Title: Polar metabolites in activated mouse wild-type splenic CD4+ T cells

CD4+ T cells were isolated by negative selection from the spleens of wild-type littermates in an Fbxo7 mutant mouse colony. They were activated for 48 hours in culture on plate-bound anti-CD3 with soluble anti-CD28, which drives T cells from oxidative metabolism towards glycolysis. Polar metabolites were extracted in cold methanol–acetonitrile–water and measured by untargeted HILIC LC-MS, with identities confirmed against purified standards.

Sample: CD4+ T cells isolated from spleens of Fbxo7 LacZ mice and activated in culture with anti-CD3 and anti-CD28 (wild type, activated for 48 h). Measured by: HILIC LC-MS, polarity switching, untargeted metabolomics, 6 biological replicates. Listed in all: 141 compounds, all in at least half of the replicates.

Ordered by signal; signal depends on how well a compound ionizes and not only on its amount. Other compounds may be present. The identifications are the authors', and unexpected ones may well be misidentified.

- Proline
- Phosphocholine
- Glutamic acid
- Citric acid
- Betaine
- Hydroxyproline
- Glutamine
- Arginine
- Taurine
- Glycerophosphocholine
- Aspartic acid
- Creatine
- Malic acid
- Pyroglutamic acid
- Leucine or Isoleucine
- Glutathione
- Carnitine
- Histidine
- S-Adenosylmethionine
- Choline
- Creatinine
- ATP
- CAR 2:0
- 2-Oxoglutaric acid
- Asparagine
- Threonine
- Pantothenic acid
- NAD+
- N-Acetylserine
- Methionine
- Phenylalanine
- Orotidine
- 2-Hydroxyglutaric acid
- ADP
- Alanine
- Aconitic acid
- N-Acetyltaurine
- CAR 4:0
- Acetylcholine
- beta-Alanine
- Valine
- Lactic acid
- 4-Guanidinobutanoic acid
- UTP
- Tyrosine
- Fumaric acid
- myo-Inositol
- UDP-N-acetylglucosamine
- UDP-glucose
- CAR 3:0
- Ornithine
- Serine
- N-Acetylarginine
- N-Acetylglutamic acid
- UDP
- AMP
- 5'-Methylthioadenosine
- N-Acetylornithine
- Ophthalmic acid
- Guanidoacetic acid
- Phosphocreatine
- Lysine
- N-Acetylaspartic acid
- CTP
- Glycerophosphoinositol
- Dimethylarginine
- Gluconic acid
- N-Acetylasparagine
- N6,N6,N6-Trimethyllysine
- 2-Phosphoglyceric acid or 3-Phosphoglyceric acid
- CAR 5:0
- Succinic acid
- Tryptophan
- Hypotaurine
- GTP
- Adenosine
- Quinolinic acid
- Cyclic ADP-ribose
- Hexose phosphate
- CDP
- S-Adenosylhomocysteine
- GDP
- Citrulline
- Glycerophosphoethanolamine
- Carnitinamide
- Glycine
- UMP
- Glyceraldehyde 3-phosphate
- Glucose
- Argininosuccinic acid
- CAR 6:0
- Phosphoenolpyruvic acid
- Phosphoserine
- Homoarginine
- NADH
- CAR 16:0
- N-Acetylmethionine
- Kynurenine
- Hydroxyphenyllactic acid
- Sedoheptulose 7-phosphate
- Carnosine
- Sarcosine
- Dihydroorotic acid
- N-Carbamoylaspartic acid
- Cysteinylglycine
- Xanthine
- Methionine sulfoxide
- Pyruvic acid
- CMP
- CMP-N-acetylneuraminic acid
- Dihydroxyacetone phosphate
- NADPH
- GMP
- Deoxyribose 5-phosphate
- Glucuronic acid
- N-Acetylglucosamine phosphate
- Glycerol 3-phosphate
- dTTP
- NADP+
- Fructose bisphosphate
- Hypoxanthine
- Orotic acid
- Hexosamine
- CAR 8:0
- Pentose phosphate
- ADP-ribose
- Dimethyllysine
- N-Acetylneuraminic acid
- Glutathione disulfide
- ADP-glucose
- 5-Aminoimidazole ribonucleotide
- Uric acid
- cAMP
- Thiamine
- Cystine
- Succinyladenosine
- IMP
- Hexosamine phosphate
- N-Acetylaspartylglutamic acid
- beta-Citrylglutamic acid
- gamma-Glutamylcysteine

Amino acids, choline compounds such as phosphocholine, betaine and glycerophosphocholine, and citric acid cycle intermediates like citrate and malate rank highest. Proline, hydroxyproline and several other amino acids are also components of the RPMI culture medium, so some intracellular pool may reflect uptake from it. Signal in untargeted LC-MS depends on how well each compound ionizes, so ranks between different metabolites are only a rough guide to amount.